**JSRP1 Junctional sarcoplasmic reticulum protein 1, Homo sapiens**

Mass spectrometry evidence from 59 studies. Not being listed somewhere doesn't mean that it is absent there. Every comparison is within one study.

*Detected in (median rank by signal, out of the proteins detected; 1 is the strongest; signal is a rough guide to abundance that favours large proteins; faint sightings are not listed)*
- RH36 cells | #440 of 4300 (1 study)
- HSMM-C3 cells | #440 of 4100 (1 study)
- muscle-tendon tissue | #460 of 3000 (1 study)
- skeletal muscle fibers | #390 of 2200 (7 studies, 160 to 570)
- soleus muscle | #720 of 4700 (2 studies, 450 to 1000)
- skeletal muscle | #610 of 2000 (16 studies, middle half 450 to 720)
- type 2 skeletal muscle fibers | #650 of 1900 (1 study)
- urine | #720 of 2000 (5 studies, 260 to 810)
- type 1 skeletal muscle fibers | #780 of 1900 (1 study)
- myotubes | #1100 of 2500 (3 studies, 570 to 1600)
- RD cells (Homo sapiens with Enterovirus A71) | #1100 of 2600 (1 study)
- myoblasts | #1200 of 2700 (2 studies, 920 to 1500)
- myoblasts (Homo sapiens with Zika virus) | #1400 of 3300 (1 study)
- HMy2.C1R cells | #2400 of 7700 (1 study)
- SU.86.86 cells | #2500 of 7900 (1 study)
- MM.1S cells | #2400 of 6100 (6 studies, 1800 to 4900)
- RPMI-8226 cells | #2600 of 6200 (2 studies, 2200 to 2900)
- AMO-1 cells | #2400 of 5300 (1 study)
- RD cells | #2900 of 7700 (2 studies, 720 to 5200)
- JJN-3 cells | #3700 of 8400 (1 study)
- RKO cells | #3700 of 7300 (1 study)
- KM12L4a cells | #3400 of 5600 (1 study)
- GSC456 glioblastoma stem cells | #3800 of 7000 (1 study)
- pancreatic neuroendocrine neoplasm | #4100 of 7000 (1 study)
- bone marrow plasma cells | #3800 of 5900 (1 study)
- midbrain organoids | #4000 of 6300 (1 study)
- OPM-2 cells | #4600 of 8100 (1 study)

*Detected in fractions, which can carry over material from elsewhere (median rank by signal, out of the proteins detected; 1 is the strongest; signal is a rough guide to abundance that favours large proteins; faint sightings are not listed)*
- myoblasts, membranes | #180 of 3000 (1 study)
- MRC-5 cells, membranes | #350 of 2800 (1 study)
- rhabdomyosarcoma cells, membranes | #450 of 4500 (1 study)

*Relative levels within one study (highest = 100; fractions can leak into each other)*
- SU.86.86 cells 100

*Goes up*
- differentiation day 1 (24 h) vs proliferating myoblasts (day -1) [immortalized human KM155C25 skeletal muscle satellite cells]: 1.4× (n=3)
- differentiation day 2 (48 h) vs proliferating myoblasts (day -1) [immortalized human KM155C25 skeletal muscle satellite cells]: 1.5× (n=3)
- differentiation day 3 (72 h) vs proliferating myoblasts (day -1) [immortalized human KM155C25 skeletal muscle satellite cells]: 1.7× (n=3)
- differentiation day 4 (96 h) vs proliferating myoblasts (day -1) [immortalized human KM155C25 skeletal muscle satellite cells]: 1.9× (n=3)
- day 10 vs day 1 of differentiation, without IGF1 [primary human myotubes differentiated in culture from skeletal muscle myoblasts in serum-free medium]: 1.8× (n=4)
- day 10 vs day 1 of differentiation, with IGF1 [primary human myotubes differentiated in culture from skeletal muscle myoblasts in serum-free medium]: 2.2× (n=4)
- CKD stage 3 vs healthy controls [urine of adult people]: 4.1× (n=6)

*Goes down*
- E14 (1 µM, 18 h) vs DMSO [human MM.1S multiple myeloma cells]: 1.6× (n=4)
- STAU1 knockdown vs control [human RD embryonal rhabdomyosarcoma cells]: 1.6× (n=3)

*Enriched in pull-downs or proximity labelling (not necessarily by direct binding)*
- 2'MOE phosphorothioate SSO pull-down vs beads alone [streptavidin bead pull-downs from lysates of differentiated human KM571 muscle cells]: 7.5× (n=3)
- tcDNA phosphorothioate SSO pull-down vs beads alone [streptavidin bead pull-downs from lysates of differentiated human KM571 muscle cells]: 11× (n=3)
- tcDNA TSB-C1 pull-down vs beads alone [streptavidin bead pull-downs from lysates of differentiated human KM571 muscle cells]: 9.2× (n=3)
- tcDNA TSB-T3 pull-down vs beads alone [streptavidin bead pull-downs from lysates of differentiated human KM571 muscle cells]: 10× (n=3)
- TMEM9B-AS1 RNA pull-down vs negative control RNA pull-down [RNA pull-downs from differentiated primary human skeletal muscle myotubes]: 12× (n=3)

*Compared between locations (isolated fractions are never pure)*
- type II vs type I fibers, before training [Homo sapiens skeletal muscle]: 1.6× higher (n=12)
- fast-twitch vs slow-twitch fibers, before training [Homo sapiens skeletal muscle fibers]: 1.5× higher (n=5)